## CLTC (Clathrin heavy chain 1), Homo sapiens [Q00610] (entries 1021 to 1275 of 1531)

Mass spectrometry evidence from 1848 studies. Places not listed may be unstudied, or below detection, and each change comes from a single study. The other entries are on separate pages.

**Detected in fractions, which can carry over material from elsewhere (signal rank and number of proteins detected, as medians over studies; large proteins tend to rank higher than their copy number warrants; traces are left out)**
• fibroblasts, organelles | rank 58 of 6700 (1 study)
• RL95-2 cells, extracellular vesicles | rank 27 of 1400 (1 study)
• myoblasts, membranes | rank 39 of 3000 (1 study)
• MT-2 cells, extracellular vesicles (Homo sapiens with human T-lymphotropic virus 1) | rank 17 of 570 (1 study)
• cerebrospinal fluid, extracellular vesicles | rank 16 of 470 (1 study)
• stromal vascular fraction, extracellular vesicles | rank 15 of 390 (1 study)
• lung adenocarcinoma cell lines, membranes | rank 36 of 2200 (1 study)
• fetal cortex cerebroids, soluble ECM fraction | rank 42 of 2800 (1 study)
• Jurkat cells, extracellular vesicles | rank 44 of 3100 (2 studies, 25 to 64)
• bronchial epithelial cells, apical secretome | rank 18 of 500 (1 study)
• adipocytes, mitochondria | rank 36 of 2000 (1 study)
• HCT116 cells, nucleus | rank 45 of 3100 (4 studies, 9 to 150)
• MDA-MB-468 cells, culture medium | rank 40 of 2400 (1 study)
• SiHa cells, cytoplasm | rank 38 of 2200 (1 study)
• H2228 cells, culture medium | rank 30 of 1300 (1 study)
• engineered vascular tissue, soluble extract | rank 75 of 8100 (1 study)
• H1299 cells, nuclear inclusions | rank 49 of 3300 (1 study)
• SUIT-2 cells, culture medium | rank 38 of 1900 (1 study)
• Expi293F cells, extracellular vesicles | rank 47 of 2900 (1 study)
• SH-SY5Y cells, mitochondria | rank 48 of 3000 (1 study)
• breast fibroblasts, extracellular vesicles | rank 30 of 1100 (1 study)
• vascular smooth muscle cells, extracellular vesicles | rank 43 of 2300 (2 studies, 30 to 56)
• brain microvessels, microvessels | rank 37 of 1600 (1 study)
• Brodmann area 39 cortex, sarkosyl-insoluble fraction | rank 33 of 1200 (1 study)
• placenta, extracellular matrix | rank 32 of 1100 (1 study)
• HCA2 fibroblasts, cytosol | rank 17 of 300 (1 study)
• IMR-90 cells, insoluble fraction | rank 84 of 7300 (1 study)
• kidney organoids, extracellular matrix | rank 59 of 3500 (1 study)
• glioblastoma cells, culture medium | rank 48 of 2300 (2 studies, 13 to 83)
• HCC4006 cells, culture medium | rank 30 of 850 (1 study)
• endothelial cells, soluble fraction | rank 24 of 530 (1 study)
• HEK293 cells, cytosol | rank 49 of 2200 (2 studies, 25 to 73)
• kidney tubulointerstitium, extracellular matrix-enriched fraction | rank 42 of 1500 (1 study)
• brain microvascular endothelial cells, extracellular vesicles | rank 42 of 1500 (3 studies, 11 to 67)
• HUVEC, extracellular matrix deposit | rank 45 of 1700 (1 study)
• MDA-MB-231 cells, culture medium | rank 57 of 2700 (3 studies, 30 to 240)
• glioblastoma cells, mitochondria-associated membranes | rank 95 of 7500 (1 study)
• U2OS cells, SDS-insoluble fraction | rank 35 of 1000 (1 study)
• HT-29 cells, extracellular vesicles | rank 54 of 2300 (1 study)
• kidney tubulointerstitium, cellular fraction | rank 50 of 2000 (1 study)
• BxPC-3 cells, extracellular vesicles (Homo sapiens with Rattus norvegicus) | rank 35 of 960 (1 study)
• placental mesenchymal stromal cells, extracellular vesicles | rank 34 of 880 (1 study)
• KG-1a cells, SMA-resistant membranes | rank 60 of 2700 (1 study)
• CD4+ T cells, extracellular vesicles | rank 37 of 1000 (1 study)
• rhabdomyosarcoma cells, membranes | rank 78 of 4500 (1 study)
• SW480 cells, extracellular vesicles | rank 48 of 1600 (2 studies, 16 to 79)
• HEK293T cells, culture medium | rank 47 of 1600 (1 study)
• HEK293 cells, soluble fraction | rank 79 of 4300 (1 study)
• natural killer cells, extracellular vesicles | rank 32 of 700 (1 study)
• engineered vascular tissue, ECM-enriched extract (guanidine) | rank 110 of 7800 (1 study)
• brain white matter, myelin | rank 82 of 4600 (1 study)
• middle frontal gyrus, membranes | rank 50 of 1700 (1 study)
• HUVEC, culture medium | rank 68 of 3100 (1 study)
• trophectoderm stem cells, extracellular vesicles | rank 59 of 2300 (1 study)
• skin, cellular extract | rank 48 of 1500 (1 study)
• CD8+ T cells, extracellular vesicles | rank 30 of 580 (1 study)
• L363 cells, cell surface | rank 69 of 3000 (1 study)
• PANC-1 cells, extracellular vesicles | rank 64 of 2500 (1 study)
• brain, total lysate | rank 42 of 1100 (1 study)
• H1650 cells, culture medium | rank 35 of 730 (1 study)
• fetal cortex cerebroids, cellular CHAPS-soluble fraction | rank 69 of 2700 (1 study)
• H1975 cells, culture medium | rank 40 of 920 (2 studies, 36 to 45)
• MEG-01 cells, secretome | rank 65 of 2300 (1 study)
• trophectoderm stem cells, cell surface | rank 43 of 1000 (1 study)
• PANC-1 cells, culture medium | rank 64 of 2200 (2 studies, 32 to 97)
• KM12L4a cells, culture medium | rank 72 of 2700 (1 study)
• cerebral cortex, sarkosyl-insoluble fraction | rank 59 of 1800 (1 study)
• MIA PaCa-2 cells, membranes | rank 66 of 2300 (1 study)
• LNCaP cells, extracellular vesicles | rank 87 of 3800 (1 study)
• IMR-90 cells, lysosomes | rank 51 of 1300 (1 study)
• breast cancer bone metastatic cells, Dact1 condensates | rank 47 of 1100 (1 study)
• Huh7 cells, culture medium | rank 54 of 1400 (1 study)
• HEK293T cells, virus-like particles | rank 18 of 150 (1 study)
• foreskin fibroblasts, nucleus | rank 97 of 4500 (1 study)
• myotubes, culture medium | rank 73 of 2500 (1 study)
• iPSC-derived cardiac fibroblast matrix, decellularized extracellular matrix | rank 110 of 5700 (1 study)
• C91/PL cells, virions (Homo sapiens with Human T-lymphotropic virus 1) | rank 68 of 2100 (1 study)
• SK-OV-3 cells, extracellular vesicles | rank 51 of 1200 (1 study)
• MDA-MB-231 cells, extracellular vesicles | rank 52 of 1200 (9 studies, middle half 22 to 62)
• fibroblasts, nucleus (Homo sapiens with Murine respirovirus) | rank 120 of 6600 (1 study)
• SHEP21N cells, membranes | rank 86 of 3200 (1 study)
• MCF-12F cells, mitochondria | rank 70 of 2100 (1 study)
• Jurkat cells, nucleus | rank 67 of 1900 (1 study)
• retina, RIPA buffer extract | rank 100 of 4600 (1 study)
• pancreatic stellate cells, culture medium | rank 71 of 2100 (1 study)
• vascular smooth muscle cells, extracellular matrix | rank 35 of 480 (1 study)
• fibroblasts, nucleus | rank 130 of 6600 (1 study)
• HT-29 cells, culture medium | rank 75 of 2200 (1 study)
• SW1573 cells, culture medium | rank 51 of 970 (1 study)
• pancreatic cancer cells, culture medium | rank 60 of 1300 (1 study)
• HEK293T cells, microsomes | rank 130 of 6400 (1 study)
• pancreatic cancer stem cells, culture medium | rank 63 of 1400 (1 study)
• naive pluripotent stem cells, chromatin | rank 130 of 5600 (1 study)
• RKO cells, culture medium | rank 80 of 2200 (1 study)
• SH-SY5Y cells, extracellular neuromelanin-like granules | rank 74 of 1900 (1 study)
• retina, extracellular vesicles | rank 62 of 1300 (1 study)
• dermis, salt-extractable matrix | rank 44 of 640 (1 study)
• MM.1S cells, cell surface | rank 94 of 2900 (1 study)
• A549 cells, early endosomes (Homo sapiens with Influenza A virus) | rank 150 of 7400 (1 study)
• 1411H cells, culture medium | rank 55 of 990 (1 study)
• regulatory T cells, extracellular vesicles | rank 51 of 840 (1 study)
• lung microvascular endothelial cells, culture medium | rank 31 of 300 (1 study)
• IGR37 cells, insoluble secretome fraction | rank 37 of 420 (1 study)
• HCC4011 cells, culture medium | rank 53 of 850 (1 study)
• bone marrow, extracellular vesicles | rank 57 of 950 (1 study)
• cancer-associated fibroblasts, culture medium | rank 90 of 2300 (2 studies, 50 to 130)
• HAP1 cells, nucleus | rank 93 of 2400 (1 study)
• LoVo cells, culture medium | rank 87 of 2100 (1 study)
• virions (Zaire ebolavirus with Homo sapiens) | rank 110 of 3300 (1 study)
• HCT116 cells, extracellular vesicles | rank 68 of 1200 (2 studies, 15 to 120)
• brain microvascular endothelial cells, culture medium | rank 79 of 1700 (1 study)
• MDA-MB-231 cells, mitochondria | rank 88 of 2100 (1 study)
• glomerulus, extracellular matrix-enriched fraction | rank 64 of 1100 (1 study)
• AGS cells, extracellular vesicles (Homo sapiens with Helicobacter pylori) | rank 78 of 1600 (1 study)
• bronchoalveolar lavage fluid, depleted of abundant proteins | rank 82 of 1700 (1 study)
• H69AR cells, membranes | rank 59 of 830 (1 study)
• cerebral organoids, extracellular vesicles | rank 73 of 1300 (1 study)
• HS-5 cells, culture medium | rank 90 of 1900 (1 study)
• KE-37 cells, centrosomes | rank 120 of 3000 (1 study)
• omentum, extracellular matrix | rank 57 of 730 (1 study)
• SU-DHL-5 cells, chromatin | rank 120 of 3400 (1 study)
• ARH-77 cells, cell surface | rank 110 of 2500 (1 study)
• prostate cancer cells, culture medium | rank 130 of 3600 (2 studies, 100 to 150)
• COLO 205 cells, culture medium | rank 100 of 2200 (1 study)
• HEK293 cells, culture medium | rank 110 of 2500 (1 study)
• plasma cells, cell surface | rank 130 of 3500 (1 study)
• brain, extracellular vesicles | rank 110 of 2400 (2 studies, 47 to 170)
• U937 cells, culture medium | rank 100 of 2100 (1 study)
• monocyte-derived macrophages, cell surface | rank 66 of 890 (1 study)
• AsPC-1 cells, culture medium | rank 82 of 1300 (1 study)
• RPE1 cells, chromatin | rank 150 of 4600 (1 study)
• skin, soluble ECM extract | rank 60 of 700 (1 study)
• apoptotic bodies, extracellular vesicles | rank 110 of 2200 (1 study)
• HEK293F cells, cytoplasm | rank 170 of 5700 (1 study)
• MIA PaCa-2 cells, culture medium | rank 120 of 2600 (2 studies)
• HEK293 cells, nucleus | rank 80 of 1200 (1 study)
• frontal cortex, extracellular matrix | rank 69 of 900 (1 study)
• cerebral cortex, insoluble fraction | rank 80 of 1200 (1 study)
• MCF7 cells, cytosol | rank 66 of 810 (1 study)
• HEK293 cells, mitochondria | rank 120 of 2900 (5 studies, 42 to 580)
• RPMI 8226 cells, cell surface | rank 130 of 2900 (2 studies, 120 to 130)
• A431 cells, culture medium | rank 79 of 1100 (1 study)
• HPDE H6c7 cells, culture medium | rank 53 of 510 (1 study)
• fibroblasts, virions (human cytomegalovirus with Homo sapiens) | rank 47 of 400 (1 study)
• LS1034 cells, culture medium | rank 180 of 5700 (1 study)
• BV-173 cells, cell surface | rank 120 of 2500 (1 study)
• OMM2.5 cells, extracellular vesicles | rank 97 of 1600 (1 study)
• A549 cells, nucleus | rank 95 of 1500 (1 study)
• AGS cells, extracellular vesicles | rank 92 of 1400 (1 study)
• iPSC-derived astrocytes, extracellular vesicles (Homo sapiens with JC polyomavirus) | rank 150 of 3600 (1 study)
• OVCAR-8 cells, cell surface | rank 89 of 1300 (1 study)
• BEAS-2B cells, cytoplasm | rank 150 of 3800 (1 study)
• hemodialysis filter membrane eluate, eluate | rank 80 of 1000 (1 study)
• AMO-1 cells, cell surface | rank 130 of 2600 (3 studies, 100 to 160)
• U2OS cells, nucleus | rank 120 of 2300 (2 studies, 79 to 160)
• retina, lysis buffer extract | rank 170 of 4400 (1 study)
• spinal cord, insoluble fraction | rank 66 of 690 (1 study)
• red blood cells, membranes | rank 70 of 770 (2 studies, 62 to 78)
• LN-308 cells, culture medium | rank 82 of 1100 (1 study)
• MDA-MB-231 cells, cytosol | rank 160 of 4200 (1 study)
• hippocampus, lysis buffer extract | rank 170 of 4300 (1 study)
• iPSC-derived astrocytes, extracellular vesicles | rank 160 of 3600 (1 study)
• PC-3 cells, extracellular vesicles | rank 82 of 1000 (3 studies, 28 to 87)
• T128 cells, cell surface | rank 140 of 2800 (1 study)
• HF-TERT fibroblasts, cell surface (Homo sapiens with human cytomegalovirus) | rank 110 of 1700 (1 study)
• HEK293T cells, polyG inclusions | rank 60 of 520 (1 study)
• foreskin fibroblasts, cytoplasm | rank 200 of 5900 (1 study)
• HUVEC, extracellular vesicles (Homo sapiens with Zika virus) | rank 69 of 660 (1 study)
• MRC-5 cells, extracellular vesicles | rank 79 of 860 (2 studies, 40 to 120)
• MIA PaCa-2 cells, soluble fraction | rank 120 of 2000 (1 study)
• HL-60 cells, SMA-resistant membranes | rank 100 of 1400 (1 study)
• platelets, secretome | rank 120 of 1900 (1 study)
• HCT116 cells, culture medium | rank 140 of 2400 (2 studies, 45 to 220)
• NB-EBC1 cells, plasma membrane | rank 200 of 5000 (1 study)
• pancreatic ductal adenocarcinoma cells, secretome | rank 150 of 3100 (1 study)
• NCI-H2081 cells, culture medium | rank 100 of 1400 (1 study)
• lung fibroblasts, extracellular matrix | rank 81 of 850 (1 study)
• AC16 cells, extracellular vesicles | rank 130 of 2000 (1 study)
• U2OS cells, mitochondria | rank 130 of 2100 (1 study)
• iPSC-derived motor neurons, synaptosomes | rank 170 of 3300 (1 study)
• HEK293F cells, nucleus | rank 210 of 5100 (1 study)
• brain, sarkosyl-insoluble fraction | rank 150 of 2500 (1 study)
• iPSC-derived astrocytes, culture medium | rank 170 of 3100 (1 study)
• MCF10A cells, extracellular vesicles | rank 85 of 820 (4 studies, 49 to 130)
• WI-26 fibroblasts, culture medium | rank 130 of 2000 (1 study)
• N/TERT keratinocytes, cell surface | rank 160 of 2800 (1 study)
• aortic valve, extracellular vesicles | rank 90 of 900 (1 study)
• HEK293 cells, nucleoplasm | rank 180 of 3700 (2 studies, 150 to 210)
• EBV B lymphoblastoid cells, cell surface | rank 160 of 2700 (1 study)
• cingulate gyrus, sarkosyl-insoluble fraction | rank 100 of 1100 (1 study)
• K562 cells, SMA-resistant membranes | rank 83 of 710 (1 study)
• HEK293 cells, Sarkosyl-soluble fraction | rank 180 of 3300 (1 study)
• RS4;11 cells, cell surface | rank 160 of 2600 (1 study)
• neuroblastoma xenograft, plasma membrane | rank 210 of 4300 (1 study)
• Huh7 cells, nucleus | rank 210 of 4200 (1 study)
• U2OS cells, mitochondrial membranes | rank 190 of 3600 (1 study)
• PLB-985 cells, extracellular vesicles | rank 130 of 1500 (1 study)
• liver, low-speed pellet | rank 200 of 3600 (1 study)
• BLaER1 cells, chromatin | rank 230 of 4800 (1 study)
• RPE1 cells, DNA-protein cross-links | rank 150 of 2200 (1 study)
• HBEC34-KT cells, culture medium | rank 120 of 1400 (1 study)
• brain tumor, extracellular matrix | rank 61 of 340 (1 study)
• RPE-1 cells, cell-derived extracellular matrix | rank 120 of 1200 (1 study)
• monocyte-derived macrophages, culture medium | rank 100 of 930 (1 study)
• A549 cells, late endosomes (Homo sapiens with Influenza A virus) | rank 290 of 7200 (1 study)
• circulating angiogenic cells, culture medium | rank 110 of 1100 (1 study)
• 16HBE14o- cells, microvesicles | rank 210 of 3800 (1 study)
• PLB-985 cells, extracellular vesicles (Homo sapiens with Aspergillus fumigatus) | rank 130 of 1500 (1 study)
• podocytes, integrin adhesion complexes | rank 61 of 320 (1 study)
• HaCaT cells, culture medium | rank 120 of 1100 (1 study)
• Jurkat cells, SMA-resistant membranes | rank 140 of 1500 (1 study)
• MDA-MB-231 cells, nucleus | rank 240 of 4600 (1 study)
• THP-1 cells, culture medium | rank 160 of 2000 (1 study)
• NGP cells, plasma membrane | rank 270 of 5500 (1 study)
• hippocampus, RIPA buffer extract | rank 230 of 4200 (1 study)
• NBL-S cells, plasma membrane | rank 250 of 4800 (1 study)
• BEL-1 cells, cell surface | rank 180 of 2300 (1 study)
• carotid atherosclerotic plaque, extracellular vesicles | rank 120 of 980 (2 studies, 61 to 170)
• BEAS-2B cells, nucleus | rank 220 of 3600 (1 study)
• 3D bone model, culture medium | rank 180 of 2300 (1 study)
• dental pulp stem cells, culture medium | rank 180 of 2300 (1 study)
• adipocytes, extracellular vesicles | rank 120 of 920 (1 study)
• cerebral cortex, synaptosomes | rank 110 of 840 (1 study)
• fibroblasts, mitochondria-enriched membranes | rank 210 of 3100 (1 study)
• brain, extracellular matrix | rank 140 of 1200 (1 study)
• lung scaffold, decellularized extracellular matrix | rank 85 of 480 (1 study)
• subventricular zone, extracellular matrix | rank 100 of 700 (1 study)
• NCCIT cells, membranes | rank 230 of 3400 (1 study)
• NCI-H358 tumoroids, extracellular matrix extract | rank 200 of 2500 (1 study)
• fibroblasts, culture medium | rank 120 of 970 (2 studies, 100 to 150)
• lung, soluble fraction | rank 190 of 2300 (1 study)
• MDA-MB-231 cells, perchloric acid-soluble fraction | rank 94 of 540 (1 study)
• Caco-2 cells, culture medium | rank 180 of 2100 (2 studies, 110 to 260)
• hippocampus, extracellular matrix | rank 92 of 500 (1 study)
• skin, amyloid fibril extract | rank 180 of 1900 (1 study)
• A549 cells, culture medium | rank 220 of 2900 (2 studies, 95 to 350)
• cerebellum, extracellular matrix | rank 83 of 390 (1 study)
• U2OS cells, mitochondria-enriched membranes | rank 260 of 3900 (1 study)
• blood plasma, extracellular vesicles | rank 170 of 1500 (5 studies, 81 to 320)
• KOPN-8 cells, cell surface | rank 200 of 2100 (1 study)
• HEK293F cells, cytosol | rank 240 of 2900 (1 study)
• aorta, anion exchange late peak | rank 150 of 1200 (1 study)
• platelets, extracellular vesicles | rank 130 of 810 (1 study)
• HEK293 cells, extracellular vesicles | rank 120 of 770 (1 study)
• MDS-L cells, nucleus | rank 220 of 2400 (1 study)
• REH cells, cell surface | rank 220 of 2300 (1 study)
• aorta, whole extract | rank 160 of 1200 (1 study)
• MCF7 cells, membrane and organelle fraction | rank 200 of 1800 (1 study)
• NLF cells, plasma membrane | rank 310 of 4300 (1 study)
• TOM-1 cells, cell surface | rank 230 of 2300 (1 study)
• seminal plasma, extracellular vesicles | rank 220 of 2200 (1 study)
• amniotic epithelial cells, culture medium | rank 140 of 890 (1 study)
• bone marrow mesenchymal stromal cells, culture medium | rank 210 of 1900 (1 study)
• SK-N-AS cells, plasma membrane | rank 310 of 4400 (1 study)
• SUP-B15 cells, cell surface | rank 230 of 2300 (1 study)